# mug190 – Meiotically up-regulated gene 190 protein in Schizosaccharomyces pombe

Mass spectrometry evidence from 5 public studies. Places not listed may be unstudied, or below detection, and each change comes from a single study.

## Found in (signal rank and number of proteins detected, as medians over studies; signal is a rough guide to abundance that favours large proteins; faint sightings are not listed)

  cultured cells | #1300 of 2400 (3 studies, 1000 to 2100)

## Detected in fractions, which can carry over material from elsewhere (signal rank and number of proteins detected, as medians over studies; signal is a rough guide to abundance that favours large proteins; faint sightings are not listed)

  cultured cells, culture medium | #330 of 2800 (1 study)

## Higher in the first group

  phosphate-free medium for 4 h vs before starvation, in Schizosaccharomyces pombe whole-cell lysates: 2.6x
  phosphate-free medium for 8 h vs before starvation, in Schizosaccharomyces pombe whole-cell lysates: 4x
  phosphate-free medium for 12 h vs before starvation, in Schizosaccharomyces pombe whole-cell lysates: 4.1x
  phosphate-free medium for 24 h vs before starvation, in Schizosaccharomyces pombe whole-cell lysates: 4x